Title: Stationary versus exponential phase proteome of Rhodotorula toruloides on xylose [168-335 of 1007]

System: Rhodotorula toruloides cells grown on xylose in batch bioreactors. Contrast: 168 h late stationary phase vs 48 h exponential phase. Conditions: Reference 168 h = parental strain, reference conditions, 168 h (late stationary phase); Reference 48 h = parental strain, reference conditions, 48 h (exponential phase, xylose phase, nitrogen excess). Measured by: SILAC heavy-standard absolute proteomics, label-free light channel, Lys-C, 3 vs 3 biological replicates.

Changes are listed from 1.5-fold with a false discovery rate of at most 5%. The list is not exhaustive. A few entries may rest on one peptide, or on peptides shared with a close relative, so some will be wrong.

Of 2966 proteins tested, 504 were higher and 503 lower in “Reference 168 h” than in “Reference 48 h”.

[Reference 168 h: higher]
• RHTO_03874 – Gly-Xaa carboxypeptidase | 4.5-fold, 3/3 agree, q=4e-06
• RHTO_02581 – Histone H1/H5 | 4.5-fold, 3/3 agree, q=2e-06
• RHTO_02536 – Saccharopine dehydrogenase / Homospermidine synthase family protein | 4.5-fold, 3/3 agree, q=8e-05
• RHTO_05516 – Urease | 4.4-fold, 3/3 agree, q=0.0004
• RHTO_07415 – Protein of Uncharacterized protein family UPF0390 | 4.3-fold, 3/3 agree, q=2e-05
• RHTO_02653 – Histone H5 family protein | 4.3-fold, 3/3 agree, q=0.0002
• RHTO_06183 – Proteophosphoglycan ppg4 | 4.2-fold, 3/3 agree, q=0.0005
• RHTO_07593 – Uncharacterized protein | 4.2-fold, 3/3 agree, q=4e-06
• RHTO_07799 – Exopolyphosphatase | 4.1-fold, 3/3 agree, q=4e-05
• RHTO_02266 – Amidase family protein | 4.1-fold, 3/3 agree, q=7e-06
• RHTO_06020 – Class II aldolase/adducin domain containing protein | 4.1-fold, 3/3 agree, q=8e-07
• RHTO_05527 – Uncharacterized protein | 4.1-fold, 2/2 agree, q=0.02
• RHTO_07971 – F-box and WD repeat domain containing protein | 4-fold, 3/3 agree, q=3e-05
• RHTO_00826 – DUF221 domain containing protein | 4-fold, 3/3 agree, q=0.0001
• RHTO_01534 – PH domain containing protein | 4-fold, 3/3 agree, q=5e-07
• RHTO_03640 – von Willebrand factor, type A domain containing protein | 4-fold, 3/3 agree, q=0.007
• RHTO_03834 – Uncharacterized protein | 3.9-fold, 3/3 agree, q=5e-06
• RHTO_04671 – Dipeptidase | 3.9-fold, 3/3 agree, q=3e-05
• RHTO_00609 – Ubiquitin-like domain-containing protein | 3.9-fold, 3/3 agree, q=1e-05
• RHTO_01200 – Stomatin family protein | 3.8-fold, 3/3 agree, q=1e-05
• RHTO_04747 – Quinone oxidoreductase | 3.8-fold, 3/3 agree, q=0.0003
• RHTO_04526 – Phospholipase | 3.8-fold, 3/3 agree, q=3e-06
• RHTO_03997 – Uncharacterized protein | 3.7-fold, 3/3 agree, q=0.0004
• RHTO_06085 – Bulb-type lectin domain containing protein | 3.7-fold, 3/3 agree, q=3e-05
• RHTO_06926 – PH domain containing protein | 3.7-fold, 3/3 agree, q=4e-07
• RHTO_04955 – Amidase | 3.7-fold, 2/2 agree, q=0.05
• RHTO_06370 – Uncharacterized protein | 3.6-fold, 3/3 agree, q=4e-06
• RHTO_04759 – C2 domain protein | 3.5-fold, 3/3 agree, q=1e-05
• RHTO_06504 – Beta-lactamase-like protein | 3.5-fold, 3/3 agree, q=2e-06
• RHTO_05943 – Sulfhydryl oxidase | 3.5-fold, 3/3 agree, q=0.0007
• RHTO_06344 – Blue-light-inducible Bli-3 protein | 3.4-fold, 3/3 agree, q=2e-06
• RHTO_00225 – Glutathione peroxidase | 3.4-fold, 3/3 agree, q=2e-06
• RHTO_05114 – Secretory lipase | 3.3-fold, 3/3 agree, q=0.0001
• RHTO_03317 – Uncharacterized protein | 3.3-fold, 3/3 agree, q=2e-05
• RHTO_03098 – Alcohol dehydrogenase | 3.3-fold, 3/3 agree, q=7e-05
• RHTO_00180 – Protein polybromo-1 | 3.3-fold, 3/3 agree, q=3e-06
• RHTO_03293 – Mitochondrial inner membrane protein 1 | 3.2-fold, 3/3 agree, q=4e-06
• RHTO_06211 – BTB domain transcription factor | 3.2-fold, 3/3 agree, q=1e-05
• RHTO_04342 – 3-beta hydroxysteroid dehydrogenase/isomerase | 3.2-fold, 3/3 agree, q=0.001
• RHTO_00423 – Uncharacterized protein | 3.2-fold, 3/3 agree, q=3e-05
• RHTO_07813 – Saccharopepsin | 3.2-fold, 3/3 agree, q=6e-06
• RHTO_00397 – Acyl-CoA dehydrogenase | 3.1-fold, 3/3 agree, q=3e-05
• RHTO_01308 – Carbohydrate esterase family 9 protein | 3.1-fold, 3/3 agree, q=0.001
• RHTO_00218 – Calcium/calmodulin-dependent protein kinase kinase | 3.1-fold, 2/2 agree, q=0.006
• RHTO_01903 – Carnitine O-acetyltransferase | 3.1-fold, 3/3 agree, q=2e-06
• RHTO_00777 – D-4,5 unsaturated beta-glucuronyl hydrolase, glycoside hydrolase family 88 protein | 3.1-fold, 2/2 agree, q=0.003
• COQ7 – 5-demethoxyubiquinone hydroxylase, mitochondrial | 3.1-fold, 3/3 agree, q=0.002
• RHTO_02473 – Transcription corepressor | 3.1-fold, 3/3 agree, q=6e-06
• RHTO_05749 – Glycosyltransferase family 8 protein | 3.1-fold, 3/3 agree, q=0.0004
• RHTO_05569 – RNA binding protein | 3.1-fold, 3/3 agree, q=2e-06
• RHTO_05174 – Tricalbin | 3.1-fold, 3/3 agree, q=3e-06
• RHTO_03914 – Endopolyphosphatase | 3.1-fold, 3/3 agree, q=8e-05
• RHTO_06241 – FAD linked oxidase | 3.1-fold, 3/3 agree, q=5e-05
• RHTO_07138 – Sterol 3-beta-glucosyltransferase | 3.1-fold, 3/3 agree, q=0.01
• RHTO_03763 – Thioredoxin | 3-fold, 3/3 agree, q=8e-07
• RHTO_02628 – Pyruvate carboxylase | 3-fold, 3/3 agree, q=5e-07
• RHTO_04043 – Histone H3 | 3-fold, 3/3 agree, q=1e-05
• RHTO_06960 – Protein of glucose/ribitol dehydrogenase family | 2.9-fold, 3/3 agree, q=2e-05
• RHTO_01663 – General transcription and DNA repair factor IIH | 2.9-fold, 3/3 agree, q=6e-05
• RHTO_03179 – Proteophosphoglycan ppg4 | 2.9-fold, 3/3 agree, q=0.0002
• RHTO_05382 – Peptidase S8 family protein | 2.9-fold, 3/3 agree, q=9e-06
• RHTO_02787 – Uncharacterized protein | 2.9-fold, 3/3 agree, q=0.0003
• RHTO_01459 – Malate synthase | 2.9-fold, 3/3 agree, q=2e-06
• RHTO_06043 – Aspartic-type endopeptidase | 2.9-fold, 3/3 agree, q=8e-05
• RHTO_03291 – Uncharacterized protein | 2.9-fold, 3/3 agree, q=5e-07
• RHTO_06514 – Uncharacterized protein | 2.9-fold, 3/3 agree, q=5e-07
• RHTO_00592 – Uncharacterized protein | 2.9-fold, 3/3 agree, q=5e-07
• RHTO_03712 – DUF89 domain protein | 2.9-fold, 3/3 agree, q=1e-05
• RHTO_02458 – Carbohydrate-Binding Module Family 48 protein | 2.9-fold, 3/3 agree, q=6e-07
• RHTO_05732 – Beta-flanking protein | 2.8-fold, 3/3 agree, q=9e-06
• RHTO_05261 – V-type proton ATPase subunit F | 2.8-fold, 3/3 agree, q=0.002
• RHTO_01388 – Calcium calmodulin-dependent protein kinase | 2.8-fold, 3/3 agree, q=1e-05
• RHTO_03656 – von Willebrand factor, type A domain containing protein | 2.8-fold, 3/3 agree, q=0.0001
• RHTO_04548 – Uncharacterized protein | 2.8-fold, 3/3 agree, q=0.0004
• RHTO_03931 – Patatin-like phospholipase domain-containing protein | 2.8-fold, 3/3 agree, q=0.0001
• RHTO_05248 – Arp2/3 complex subunit Arc16 | 2.7-fold, 3/3 agree, q=0.0001
• RHTO_00983 – Glutaminase GtaA | 2.7-fold, 3/3 agree, q=0.0002
• RHTO_03869 – Nucleoside-diphosphate-sugar epimerases-like protein | 2.7-fold, 3/3 agree, q=4e-06
• RHTO_05000 – Histone-like transcription factor (CBF/NF-Y) | 2.7-fold, 3/3 agree, q=7e-06
• RHTO_04227 – Uncharacterized protein | 2.7-fold, 3/3 agree, q=0.002

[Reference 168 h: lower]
• RHTO_07364 – Ribosome assembly protein 1 | 3-fold, 3/3 agree, q=1e-05
• RHTO_03865 – Cytochrome P450, family 51 (Sterol 14-demethylase) | 2.9-fold, 3/3 agree, q=3e-06
• RHTO_05117 – Peroxiredoxin (Alkyl hydroperoxide reductase subunit C) | 2.9-fold, 3/3 agree, q=8e-07
• RHTO_06324 – Kinetochore protein NDC80 | 2.9-fold, 3/3 agree, q=0.0002
• RHTO_00236 – UDP-glucose:glycoprotein glucosyltransferase | 2.9-fold, 3/3 agree, q=3e-05
• RHTO_01114 – Diamine N-acetyltransferase | 2.9-fold, 3/3 agree, q=4e-06
• MET3 – Sulfate adenylyltransferase | 2.9-fold, 3/3 agree, q=1e-06
• RHTO_04631 – Mitochondrial carrier protein | 2.9-fold, 3/3 agree, q=0.01
• RHTO_03075 – Aryl-alcohol dehydrogenase | 2.9-fold, 3/3 agree, q=5e-07
• RHTO_07979 – DNA primase large subunit | 2.9-fold, 2/2 agree, q=0.003
• RHTO_02727 – Alginate lyase, polysaccharide lyase family 14 protein | 2.9-fold, 2/2 agree, q=0.009
• INT6 – Eukaryotic translation initiation factor 3 subunit E | 2.9-fold, 3/3 agree, q=4e-05
• RHTO_04958 – Lipid particle protein | 2.8-fold, 2/2 agree, q=0.0005
• RHTO_04202 – TPR repeat containing protein | 2.8-fold, 3/3 agree, q=0.002
• RHTO_02340 – Uncharacterized protein | 2.8-fold, 3/3 agree, q=0.0007
• RHTO_04071 – NAD-dependent epimerase/dehydratase | 2.8-fold, 3/3 agree, q=0.0005
• RHTO_03807 – Acetyltransferase GNAT family | 2.8-fold, 3/3 agree, q=0.0008
• RHTO_07202 – Inosine triphosphate pyrophosphatase | 2.8-fold, 3/3 agree, q=0.0001
• RHTO_06022 – ATP-binding cassette, sub-family E, member 1 | 2.8-fold, 3/3 agree, q=6e-06
• RHTO_02103 – Thioredoxin fold domain protein | 2.8-fold, 3/3 agree, q=0.0002
• RHTO_02853 – Kinetochore-Ndc80 subunit Spc24 | 2.8-fold, 2/2 agree, q=0.002
• RHTO_02899 – Ubiquitin fusion degradation protein 1 | 2.7-fold, 3/3 agree, q=0.0001
• RHTO_02079 – Adenylyl-sulfate kinase | 2.7-fold, 3/3 agree, q=8e-07
• RHTO_01250 – DNA repair protein rad8 | 2.7-fold, 3/3 agree, q=0.01
• RHTO_02934 – Eukaryotic translation initiation factor 3 subunit L | 2.7-fold, 3/3 agree, q=5e-05
• RHTO_00349 – Oxaloacetate carrier | 2.7-fold, 3/3 agree, q=6e-05
• RHTO_05902 – Glycosyltransferase family 2 protein | 2.7-fold, 2/2 agree, q=0.003
• RHTO_05523 – C-signal | 2.7-fold, 3/3 agree, q=2e-06
• RHTO_06703 – Mitochondrial carrier protein, GTP/GDP transporter | 2.6-fold, 3/3 agree, q=7e-06
• RHTO_04673 – Differentiation regulator, Nrd1 | 2.6-fold, 3/3 agree, q=2e-06
• RHTO_00950 – Protein of carbohydrate kinase, FGGY type family | 2.6-fold, 3/3 agree, q=2e-06
• RHTO_00280 – Imidazole glycerol phosphate synthase hisHF | 2.6-fold, 3/3 agree, q=1e-05
• RHTO_04566 – Ketol-acid reductoisomerase | 2.6-fold, 3/3 agree, q=8e-07
• RHTO_07997 – Nucleobase transmembrane transporter | 2.6-fold, 3/3 agree, q=0.002
• RHTO_01853 – Mitochondrial endonuclease | 2.6-fold, 3/3 agree, q=9e-06
• RHTO_05195 – Uncharacterized protein | 2.6-fold, 2/2 agree, q=0.0005
• RHTO_08083 – Stress responsive A/B barrel domain containing protein | 2.6-fold, 3/3 agree, q=9e-06
• RHTO_01304 – Eukaryotic translation initiation factor 3 subunit F | 2.6-fold, 3/3 agree, q=0.0001
• RHTO_04904 – Large subunit ribosomal protein L4 | 2.5-fold, 3/3 agree, q=1e-05
• RHTO_07185 – CBS and PB1 domain containing protein | 2.5-fold, 3/3 agree, q=7e-06
• RHTO_01563 – Serine/threonine protein kinase Chk1 | 2.5-fold, 2/2 agree, q=0.001
• RHTO_03939 – Cytokinin riboside 5-monophosphate phosphoribohydrolase LOG family protein | 2.5-fold, 3/3 agree, q=5e-05
• RHTO_03963 – Xylose reductase | 2.5-fold, 3/3 agree, q=8e-07
• RHTO_00355 – Protein arginine N-methyltransferase | 2.5-fold, 3/3 agree, q=0.0003
• RHTO_06802 – Salicylate hydroxylase | 2.5-fold, 3/3 agree, q=0.0004
• RHTO_05578 – Glutathione transferase omega-1 | 2.5-fold, 3/3 agree, q=7e-06
• RHTO_07869 – Protein arginine N-methyltransferase 3 | 2.5-fold, 3/3 agree, q=0.0005
• RHTO_01490 – Dihydrodiol dehydrogenase / D-xylose 2-dehydrogenase (NADP) | 2.5-fold, 3/3 agree, q=2e-06
• RHTO_07244 – Mitochondrial small subunit ribosomal protein S28 | 2.5-fold, 3/3 agree, q=0.0002
• RHTO_05498 – Exportin-T | 2.5-fold, 2/2 agree, q=0.002
• RHTO_00758 – Mitochondrial large subunit ribosomal protein L49 | 2.5-fold, 3/3 agree, q=4e-05
• RHTO_02113 – Sulfite reductase (NADPH) hemoprotein beta-component | 2.5-fold, 3/3 agree, q=1e-06
• RHTO_08116 – TPR and SET domain containing protein | 2.5-fold, 3/3 agree, q=3e-05
• RHTO_05831 – 2-hydroxyacid dehydrogenase | 2.5-fold, 3/3 agree, q=0.0008
• RHTO_03220 – Mitochondrial ribosomal small-subunit protein Mrp51 | 2.5-fold, 3/3 agree, q=0.0002
• RHTO_07353 – Aspartate aminotransferase | 2.4-fold, 3/3 agree, q=7e-06
• RHTO_04926 – Mitochondrial ribosomal protein subunit Rsm25 | 2.4-fold, 3/3 agree, q=9e-05
• RHTO_01378 – Laccase | 2.4-fold, 2/2 agree, q=0.003
• RHTO_00847 – Mitochondrial large subunit ribosomal protein L45 | 2.4-fold, 3/3 agree, q=4e-05
• RHTO_00239 – dCMP deaminase | 2.4-fold, 3/3 agree, q=0.0007
• RHTO_05579 – D-arabinose 1-dehydrogenase | 2.4-fold, 3/3 agree, q=0.002
• RHTO_04513 – Mitochondrial carrier protein | 2.4-fold, 3/3 agree, q=1e-06
• RHTO_07229 – SGT1 family protein | 2.4-fold, 3/3 agree, q=0.001
• RHTO_01003 – Proteophosphoglycan 5 | 2.4-fold, 3/3 agree, q=0.0007
• RHTO_06254 – Histidinol-phosphate transaminase | 2.4-fold, 3/3 agree, q=1e-05
• RHTO_05715 – Protein arginine N-methyltransferase 1 | 2.4-fold, 3/3 agree, q=2e-06
• RHTO_05717 – DnaJ and TPR domain containing protein | 2.4-fold, 3/3 agree, q=5e-05
• NIP1 – Eukaryotic translation initiation factor 3 subunit C | 2.4-fold, 3/3 agree, q=2e-06
• RHTO_04928 – Translational activator | 2.4-fold, 3/3 agree, q=8e-05
• RHTO_03468 – 50S ribosomal protein l1 | 2.3-fold, 3/3 agree, q=3e-05
• RHTO_04445 – Proteophosphoglycan 5 | 2.3-fold, 3/3 agree, q=0.006
• RHTO_06171 – Tyrosine--tRNA ligase | 2.3-fold, 3/3 agree, q=0.0002
• RHTO_03740 – 60S ribosomal protein | 2.3-fold, 3/3 agree, q=0.0004
• RHTO_06598 – Eukaryotic translation initiation factor 3 subunit K | 2.3-fold, 3/3 agree, q=6e-05
• RHTO_03187 – Zinc finger protein 622 | 2.3-fold, 3/3 agree, q=5e-05
• RHTO_07691 – 5-methyltetrahydropteroyltriglutamate-homocysteine S-methyltransferase | 2.3-fold, 3/3 agree, q=2e-06
• RHTO_05684 – DnaJ family protein | 2.3-fold, 3/3 agree, q=3e-05
• RHTO_04169 – L-serine dehydratase | 2.3-fold, 3/3 agree, q=0.0003
• RHTO_00893 – Low temperature viability protein | 2.3-fold, 2/2 agree, q=0.001
• RHTO_03032 – Indole-3-acetaldehyde reductase (NADPH) | 2.3-fold, 3/3 agree, q=0.0002

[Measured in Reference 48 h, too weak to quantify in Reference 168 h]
• RHTO_05960 – Uncharacterized protein | 3/3 replicates
• RHTO_07916 – Component of oligomeric golgi complex 5 | 3/3 replicates
• RHTO_04568 – Lipase esterase protein | 3/3 replicates
• RHTO_02415 – Nitrate reductase (NADH) | 3/3 replicates
• RHTO_00473 – ATP-dependent RNA helicase DHX36 | 3/3 replicates
• RHTO_01228 – Ubiquitin carboxyl-terminal hydrolase | 3/3 replicates
• RHTO_03319 – Ribosomal RNA large subunit methyltransferase F | 3/3 replicates
• RHTO_03979 – Transcriptional repressor NF-X1 | 3/3 replicates